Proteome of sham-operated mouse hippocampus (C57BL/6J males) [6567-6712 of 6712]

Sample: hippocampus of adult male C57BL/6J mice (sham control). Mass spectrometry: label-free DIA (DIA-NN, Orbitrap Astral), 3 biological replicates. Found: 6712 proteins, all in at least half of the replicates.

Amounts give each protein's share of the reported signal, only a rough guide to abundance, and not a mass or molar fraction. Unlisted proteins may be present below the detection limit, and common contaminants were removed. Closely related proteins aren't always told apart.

Stox2: 2.6 ppm; Trpc4: 2.6 ppm; Acod1: 2.6 ppm; Slc26a6: 2.6 ppm; Klhdc9: 2.6 ppm; Tprn: 2.6 ppm; Fbxl17: 2.6 ppm; Fut9: 2.6 ppm; Cyp2s1: 2.6 ppm; Man2a1: 2.6 ppm, detected in 2 of 3; Nkrf: 2.6 ppm.
Arhgap18: 2.6 ppm; Nvl: 2.6 ppm; Rel: 2.6 ppm, detected in 2 of 3; Kctd17: 2.5 ppm; Med23: 2.5 ppm; Abcg4: 2.5 ppm; Ints2: 2.5 ppm; Pold2: 2.5 ppm; Vwf: 2.5 ppm; Eps8l2: 2.5 ppm, detected in 2 of 3; Fam210b: 2.5 ppm.
Shpk: 2.5 ppm; Tti1: 2.5 ppm; Trabd: 2.5 ppm; Soat1: 2.5 ppm; Hook2: 2.5 ppm; Lrch1: 2.5 ppm, detected in 2 of 3; Ints11: 2.5 ppm; Upp1: 2.4 ppm; Zkscan16: 2.4 ppm; Crocc2: 2.4 ppm, detected in 2 of 3; Mettl2: 2.4 ppm, detected in 2 of 3.
Eps8l1: 2.4 ppm, detected in 2 of 3; Man1a1: 2.4 ppm; Cbx4: 2.4 ppm; Sec14l3: 2.4 ppm, detected in 2 of 3; Ddx28: 2.4 ppm, detected in 2 of 3; Entpd3: 2.4 ppm, detected in 2 of 3; Hemk2: 2.4 ppm; Ifit1: 2.4 ppm; Snrnp27: 2.4 ppm; Noa1: 2.4 ppm, detected in 2 of 3; Meis2/Meis1: 2.4 ppm.
Kat2a: 2.4 ppm, detected in 2 of 3; Nes: 2.3 ppm; Arhgef40: 2.3 ppm; Ubxn2a: 2.3 ppm; Cfap410: 2.3 ppm; Dlg5: 2.3 ppm, detected in 2 of 3; Trak1: 2.3 ppm; Hddc3: 2.3 ppm, detected in 2 of 3; Lrrc58: 2.2 ppm, detected in 2 of 3; Fbxw17: 2.2 ppm, detected in 2 of 3; Brd1: 2.2 ppm.
Tmem59: 2.2 ppm, detected in 2 of 3; Poglut3: 2.2 ppm; Gabpa: 2.2 ppm; Atp11a: 2.2 ppm; Serpinb6b: 2.2 ppm; Pwwp3a: 2.2 ppm, detected in 2 of 3; Pcdh15: 2.2 ppm; Pde5a: 2.2 ppm; Faxc: 2.2 ppm; Cdc123: 2.2 ppm; Fastkd1: 2.2 ppm.
Casp6: 2.2 ppm; Irak1: 2.2 ppm, detected in 2 of 3; Mdm1: 2.1 ppm; Elmod2: 2.1 ppm, detected in 2 of 3; Tmem231: 2.1 ppm, detected in 2 of 3; Cdh18: 2.1 ppm, detected in 2 of 3; Cerk: 2.1 ppm; Kcnq5: 2.1 ppm, detected in 2 of 3; Crtc2: 2.1 ppm; Med30: 2.1 ppm; Trmt2a: 2 ppm.
Ttll7: 2 ppm, detected in 2 of 3; Kdm3b: 2 ppm, detected in 2 of 3; Sap130: 2 ppm, detected in 2 of 3; Atxn1l: 2 ppm, detected in 2 of 3; Hcfc2: 2 ppm, detected in 2 of 3; Unc119: 1.9 ppm; Synpo2: 1.9 ppm, detected in 2 of 3; Dync2li1: 1.9 ppm, detected in 2 of 3; Ercc4: 1.9 ppm; Wdr35: 1.9 ppm, detected in 2 of 3; Ints14: 1.9 ppm.
Med14: 1.9 ppm; Osmr: 1.9 ppm; Ptov1: 1.9 ppm; Lsr: 1.8 ppm; Tmem151b: 1.8 ppm, detected in 2 of 3; Slc38a2: 1.8 ppm, detected in 2 of 3; Nek3: 1.8 ppm, detected in 2 of 3; Taf6: 1.8 ppm; Prorp: 1.8 ppm, detected in 2 of 3; Cyp2d10: 1.8 ppm, detected in 2 of 3; Supt16: 1.8 ppm, detected in 2 of 3.
Myo1f: 1.8 ppm, detected in 2 of 3; Yipf6: 1.7 ppm, detected in 2 of 3; Trak2: 1.7 ppm; Qtrt2: 1.7 ppm, detected in 2 of 3; Fgd1: 1.7 ppm, detected in 2 of 3; Pnisr: 1.6 ppm, detected in 2 of 3; Gps2: 1.6 ppm; Gpat4: 1.6 ppm; Pigg: 1.6 ppm, detected in 2 of 3; Brat1: 1.6 ppm; Spg11: 1.6 ppm, detected in 2 of 3.
Togaram1: 1.6 ppm, detected in 2 of 3; Scamp2: 1.5 ppm, detected in 2 of 3; Pan2: 1.5 ppm, detected in 2 of 3; Yy1: 1.5 ppm, detected in 2 of 3; Large1: 1.5 ppm, detected in 2 of 3; Il16: 1.5 ppm, detected in 2 of 3; Stk16: 1.5 ppm; Shprh: 1.4 ppm, detected in 2 of 3; Tspyl1: 1.4 ppm, detected in 2 of 3; Rcsd1: 1.4 ppm; Kdm4b: 1.4 ppm.
Eif2d: 1.4 ppm, detected in 2 of 3; Dut: 1.4 ppm, detected in 2 of 3; Cntn5: 1.4 ppm, detected in 2 of 3; Mid2: 1.3 ppm, detected in 2 of 3; Serpina3m: 1.3 ppm, detected in 2 of 3; Reep3: 1.3 ppm, detected in 2 of 3; Eif2ak4: 1.3 ppm, detected in 2 of 3; Ctsl: 1.3 ppm; Slc16a2: 1.2 ppm, detected in 2 of 3; Rplp1: 1.2 ppm, detected in 2 of 3; Stk11ip: 1.1 ppm, detected in 2 of 3.
Trip4: 0.99 ppm, detected in 2 of 3; Npm3: 0.95 ppm, detected in 2 of 3; Nphp4: 0.91 ppm, detected in 2 of 3; Cstpp1: 0.9 ppm, detected in 2 of 3; Armcx4: 0.85 ppm, detected in 2 of 3; Pcdhgb1: 0.83 ppm, detected in 2 of 3; Usp21: 0.78 ppm, detected in 2 of 3; Pycr1: 0.75 ppm, detected in 2 of 3; Virma: 0.72 ppm, detected in 2 of 3; Ece1: 0.71 ppm, detected in 2 of 3; CP1-10VL: 0.62 ppm, detected in 2 of 3.
Amigo2: 0.58 ppm, detected in 2 of 3; Smarca1: 0.56 ppm, detected in 2 of 3; Sirt4: 0.36 ppm, detected in 2 of 3.